## Proteome of laser-microdissected grey matter from human brain in progressive multiple sclerosis and controls (1 to 416 of 4582)

Grey matter was cut by laser capture microdissection from fresh-frozen brain sections of people with progressive multiple sclerosis and of control donors. Areas were chosen using myelin (MOG) staining and tissue morphology to keep to grey matter, and proteins were measured by label-free data-independent mass spectrometry. Multiple sclerosis is an inflammatory demyelinating disease, and its progressive form involves steady loss of neurons. Samples from areas at different lesion stages and from controls are pooled here.

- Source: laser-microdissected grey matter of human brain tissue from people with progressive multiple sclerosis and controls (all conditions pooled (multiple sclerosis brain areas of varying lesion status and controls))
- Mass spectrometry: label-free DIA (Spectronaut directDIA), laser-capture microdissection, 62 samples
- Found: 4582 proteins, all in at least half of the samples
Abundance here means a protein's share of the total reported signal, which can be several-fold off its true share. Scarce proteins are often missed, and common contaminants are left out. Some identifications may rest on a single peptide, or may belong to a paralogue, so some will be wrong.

1. TUBA1A: 6.2%
2. ACTB: 2.6%
3. TUBB6: 2.2%
4. HBB: 1.9%
5. TUBB4A: 1.6%
6. DPYSL2: 1%
7. MBP: 1%
8. HBA1: 0.93%
9. TUBA4A: 0.82%
10. TUBB2A: 0.78%
11. YWHAZ: 0.74%
12. BASP1: 0.7%
13. RPS27A: 0.69%
14. GAPDH: 0.65%
15. STXBP1: 0.62%
16. CALM1/CALM2/CALM3: 0.61%
17. ATP5F1A: 0.59%
18. ALDOA: 0.57%
19. PLP1: 0.55%
20. ATP1A2: 0.54%
21. PKM: 0.54%
22. GNAO1: 0.53%
23. GFAP: 0.52%
24. H4C1: 0.49%
25. ENO1: 0.49%
26. YWHAG: 0.46%
27. LDHB: 0.45%
28. CKB: 0.42%
29. ACTBL2: 0.42%
30. H2BC12/H2BC12L/H2BC5/…: 0.41%
31. PEBP1: 0.41%
32. DPYSL3: 0.41%
33. HSPA8: 0.41%
34. H2AC11/H2AC6/H2AC12/…: 0.4%
35. MDH1: 0.39%
36. SYN1: 0.38%
37. ATP5F1B: 0.36%
38. TUBB: 0.34%
39. SNCA: 0.34%
40. THY1: 0.3%
41. KAZN: 0.27%
42. MDH2: 0.26%
43. GNG7: 0.26%
44. ALDOC: 0.26%
45. SYT1: 0.25%
46. CLTC: 0.25%
47. STMN2: 0.25%
48. PPIA: 0.25%
49. TUBB1: 0.24%
50. PIP5K1B: 0.24%, seen in 60 of 62
51. ATP1A4: 0.24%
52. ACO2: 0.24%
53. VAMP2: 0.23%
54. NEFL: 0.23%
55. SLC25A4: 0.23%
56. CKM: 0.23%
57. MAPT: 0.23%
58. UCHL1: 0.22%
59. NSF: 0.22%
60. PRDX6: 0.22%
61. ATP1B1: 0.22%
62. KIF3B: 0.21%
63. TUBA1C: 0.21%
64. TPI1: 0.21%
65. GNB3: 0.21%
66. HLA-A: 0.21%
67. POTEE: 0.2%
68. ATP1A3: 0.2%
69. CAMK2B: 0.2%
70. ATP5MG: 0.2%
71. H3-3A: 0.2%
72. ACTA2: 0.2%
73. CEND1: 0.2%
74. MT-CO2: 0.19%
75. GPM6A: 0.19%
76. COX5B: 0.19%
77. CKMT1A: 0.19%
78. STX1B: 0.19%
79. SLC25A5: 0.18%
80. RPS3A: 0.18%
81. CFL1: 0.18%
82. DDC: 0.17%
83. HSP90AA1: 0.17%
84. SIRPA: 0.17%
85. SLC4A1AP: 0.17%, seen in 61 of 62
86. CAMK2A: 0.17%
87. PRDX2: 0.17%
88. SLC25A6: 0.17%
89. ATP1A1: 0.17%
90. CCT3: 0.17%
91. SYP: 0.16%
92. GNB1: 0.16%
93. CTSA: 0.16%
94. CNP: 0.16%
95. SNCB: 0.16%
96. CNTN1: 0.16%
97. PSAP: 0.15%
98. NFASC: 0.15%
99. HSPE1: 0.15%
100. MIF: 0.15%
101. ANXA6: 0.14%
102. TPPP: 0.14%
103. CTNNA2: 0.14%
104. VIM: 0.14%
105. PGAM1: 0.14%
106. SYNGR1: 0.14%
107. PLEC: 0.14%
108. SEPTIN7: 0.14%
109. HSPA9: 0.14%
110. MAP1B: 0.13%
111. WASHC4: 0.13%
112. PRDX1: 0.13%
113. LSAMP: 0.13%
114. PGK1: 0.13%
115. GSTO1: 0.13%
116. ALB: 0.13%
117. RTN4: 0.13%
118. MAP2: 0.13%
119. GDI1: 0.12%
120. VDAC1: 0.12%
121. COX7A2: 0.12%
122. YWHAH: 0.12%
123. MARCKS: 0.12%
124. STX1A: 0.12%
125. IGKV3D-20: 0.12%
126. MAP1A: 0.12%
127. TUFM: 0.12%
128. SPTAN1: 0.12%
129. BCAN: 0.12%
130. SPTBN1: 0.12%
131. DPYSL5: 0.12%
132. COX4I1: 0.12%
133. ENO2: 0.12%
134. PDHB: 0.11%
135. DNM1: 0.11%
136. PRDX5: 0.11%
137. FTH1: 0.11%
138. GAP43: 0.11%
139. FTL: 0.11%
140. HBE1: 0.11%
141. PIN1: 0.11%
142. LYST: 0.11%, seen in 61 of 62
143. GOT1: 0.11%
144. DDAH1: 0.11%
145. YWHAE: 0.1%
146. H2BC20P/H2BC19P: 0.1%
147. GLUD1: 0.1%
148. SEPTIN11: 0.1%
149. UQCRC1: 0.1%
150. TPM3: 0.1%
151. HSPD1: 0.1%
152. TAGLN3: 0.1%
153. NDUFS1: 0.1%
154. GOT2: 0.1%
155. VSNL1: 0.1%
156. ACTG1: 0.1%
157. SNAP25: 0.099%
158. DENND4B: 0.098%
159. TUBA8: 0.098%
160. COX5A: 0.098%
161. PFN1: 0.098%
162. CCT8: 0.097%
163. ECSIT: 0.097%, seen in 59 of 62
164. PFN2: 0.096%
165. ACOT7: 0.096%
166. CBR1: 0.095%
167. SEPTIN3: 0.094%
168. ARPC4: 0.094%
169. AK1: 0.093%
170. DPYS: 0.092%
171. BUB1: 0.092%
172. PDIA3: 0.092%
173. TUBB3: 0.092%
174. GPI: 0.091%
175. SNCG: 0.09%
176. ATP5ME: 0.09%
177. ANXA5: 0.089%
178. ETFB: 0.088%
179. PRDX3: 0.088%
180. STMN1: 0.087%
181. CNDP2: 0.086%
182. GLUL: 0.085%
183. QDPR: 0.085%
184. NEFM: 0.085%
185. ARF3/ARF1: 0.085%
186. VCAN: 0.084%
187. PAK1: 0.084%
188. PHB1: 0.084%
189. HK1: 0.083%
190. SOD1: 0.083%
191. NCAM1: 0.082%
192. IGHG1: 0.082%
193. HSPA1L: 0.082%
194. GNG2: 0.082%
195. NDUFB11: 0.081%
196. RAC1: 0.079%
197. YWHAB: 0.079%
198. PYGB: 0.078%
199. NPTN: 0.078%
200. TPM1: 0.078%
201. ATP5F1D: 0.078%
202. NDUFS3: 0.078%
203. CA2: 0.078%
204. CADM2: 0.078%
205. COX6C: 0.077%
206. CORO7: 0.077%
207. SYNGR3: 0.077%
208. SLC25A12: 0.077%
209. MAP6: 0.076%
210. NNT: 0.075%
211. NRGN: 0.075%
212. HNRNPK: 0.075%
213. UBE2N: 0.073%
214. SFXN1: 0.073%
215. PHB2: 0.073%
216. HSPA12A: 0.073%
217. HSPA5: 0.073%
218. PPP2CB: 0.072%
219. CD47: 0.072%
220. AP2B1: 0.071%
221. ABAT: 0.071%
222. NAPG: 0.071%
223. S100A1: 0.071%
224. SLC1A3: 0.07%
225. GDI2: 0.07%
226. SEPTIN9: 0.07%
227. EEF1A1/EEF1A1P5: 0.07%
228. DEFA1/DEFA3: 0.07%
229. FXYD7: 0.07%
230. ARHGDIA: 0.069%
231. TPM4: 0.069%
232. COX6B1: 0.069%
233. PPP3R1: 0.068%
234. HSP90B1: 0.068%
235. OPCML: 0.068%
236. SKP1: 0.068%
237. LANCL1: 0.067%
238. LGALS1: 0.067%
239. SEPTIN5: 0.066%
240. RAB6A: 0.066%
241. SNAP91: 0.066%
242. CORO1A: 0.066%
243. HEBP1: 0.065%
244. S100B: 0.065%
245. HNRNPC: 0.065%
246. PCMT1: 0.065%
247. MAP1LC3A: 0.064%
248. PGK2: 0.064%
249. HNRNPA2B1: 0.064%
250. ATP6V0A1: 0.064%
251. ATP5MK: 0.063%
252. MAP3K10: 0.063%
253. NCALD: 0.063%
254. PRRT2: 0.063%
255. SOD2: 0.063%
256. ATP5PD: 0.063%
257. DNM3: 0.063%
258. CTSD: 0.063%
259. TMSB4X: 0.063%
260. HADHB: 0.063%
261. CYFIP1: 0.062%
262. EHD3: 0.062%
263. AMPH: 0.062%
264. ATP5MF: 0.062%
265. PACSIN1: 0.062%
266. NCDN: 0.062%
267. COCH: 0.061%, seen in 61 of 62
268. UQCRFS1: 0.061%
269. SLC17A7: 0.061%
270. RAB3A: 0.061%
271. IGSF8: 0.061%
272. AK5: 0.061%
273. HSPA1A/HSPA1B: 0.06%
274. RBM10: 0.06%
275. SH3GL2: 0.059%
276. CSRP1: 0.059%
277. EPB41L3: 0.059%
278. MAPK3: 0.059%
279. MAL2: 0.059%
280. CS: 0.059%
281. PGD: 0.059%
282. NDUFB10: 0.058%
283. RAB5C: 0.058%
284. EEF1A2: 0.058%
285. ACY1: 0.057%
286. CAPZA2: 0.057%
287. DLAT: 0.057%
288. PARK7: 0.057%
289. TKT: 0.056%
290. INA: 0.056%
291. YWHAQ: 0.056%
292. PGRMC1: 0.055%
293. ATP5F1C: 0.055%
294. OTUB1: 0.055%
295. ATL1: 0.055%
296. CRIP2: 0.054%
297. NHERF1: 0.054%
298. HNRNPUL2: 0.054%
299. CTPS1: 0.054%
300. MAP2K2: 0.054%
301. KBTBD11: 0.054%
302. NDUFA2: 0.053%
303. VDAC2: 0.053%
304. SCRN1: 0.053%
305. PALM: 0.053%
306. DLST: 0.052%
307. HSPB1: 0.052%
308. RAN: 0.052%
309. RPN2: 0.052%
310. VCP: 0.052%
311. ATP6V1B2: 0.052%
312. DLG4: 0.052%
313. CYB5R3: 0.052%
314. NDUFS8: 0.052%
315. IGKC: 0.052%
316. SLC1A2: 0.051%
317. GNAS: 0.051%
318. PPP3CC: 0.051%
319. SCAMP5: 0.051%
320. KRAS: 0.051%
321. EEF1G: 0.051%
322. GNAI1: 0.051%
323. LY6H: 0.051%
324. ATP6V1A: 0.051%
325. UQCRC2: 0.05%
326. CRMP1: 0.05%
327. ALDH4A1: 0.05%
328. UBE2V2: 0.05%
329. DDAH2: 0.05%
330. ATP2A2: 0.05%
331. AP2A1: 0.05%
332. CD9: 0.05%
333. CYCS: 0.05%
334. ATRX: 0.049%, seen in 58 of 62
335. CRYM: 0.049%
336. EPB41L1: 0.049%
337. PLCB1: 0.049%
338. ANK2: 0.049%
339. ATP2B1: 0.049%
340. TMOD2: 0.049%
341. PFKM: 0.049%
342. TLCD4: 0.048%
343. OXCT1: 0.048%
344. CLU: 0.048%
345. RAB7A: 0.048%
346. LDHA: 0.048%
347. NDUFA10: 0.048%
348. ATP6V1E1: 0.048%
349. AQP4: 0.048%
350. CHDH: 0.047%
351. NDUFA12: 0.047%
352. TUBB2B: 0.047%
353. ATP5PB: 0.046%
354. SEPTIN8: 0.046%
355. NDUFV2: 0.046%
356. C1QBP: 0.046%
357. SRSF3: 0.046%
358. ALDH5A1: 0.046%
359. GLS: 0.046%
360. NPEPPS: 0.045%
361. AHNAK: 0.045%
362. ATP5PO: 0.045%
363. GNB2: 0.045%
364. DES: 0.045%
365. PHGDH: 0.045%
366. COL5A2: 0.045%
367. RUFY3: 0.045%
368. DYNC1H1: 0.045%
369. GSTP1: 0.045%
370. NDUFA4: 0.045%
371. TNR: 0.045%
372. GNAI2: 0.045%
373. BSN: 0.044%
374. NIPSNAP2: 0.044%
375. PEA15: 0.044%
376. IDH2: 0.044%
377. SYN2: 0.043%
378. L1CAM: 0.043%
379. PDXP: 0.043%
380. HINT3: 0.043%
381. RTN1: 0.043%
382. MGST3: 0.043%
383. ETNPPL: 0.043%
384. SYT5: 0.042%
385. RPS3: 0.042%
386. HSP90AB1: 0.042%
387. NEFH: 0.042%
388. ATP6V1G2: 0.042%
389. CD59: 0.042%
390. CDC42: 0.042%
391. NDRG2: 0.042%
392. MAPK1: 0.042%
393. ACTN1: 0.042%
394. IMMT: 0.042%
395. PHF24: 0.042%
396. NME2: 0.042%
397. PTPA: 0.042%
398. WDR1: 0.042%
399. RAB1A: 0.041%
400. NDUFB5: 0.041%
401. APOD: 0.041%
402. STX7: 0.041%
403. PCSK1N: 0.04%
404. PRKCG: 0.04%
405. CLTA: 0.04%
406. RNH1: 0.04%
407. ST13: 0.039%
408. SLC25A3: 0.039%
409. TOMM70: 0.039%
410. FXYD6: 0.039%
411. CNTNAP1: 0.039%
412. MYL6: 0.039%
413. EEF2: 0.039%
414. GSTM3: 0.039%
415. AARS1: 0.038%
416. HSPA2: 0.038%

Tubulins, actin and neuronal proteins such as DPYSL2, BASP1, STXBP1, synapsin-1, synaptotagmin-1 and alpha-synuclein rank high, as expected for grey matter rich in axons and synapses. Myelin basic protein, PLP1 and the astrocyte markers GFAP and ATP1A2 also appear near the top, reflecting myelinated fibres and glia within the cortex. Haemoglobin ranks high because brain tissue retains blood. The 62 samples include several areas from each donor brain, so they represent fewer individuals than samples.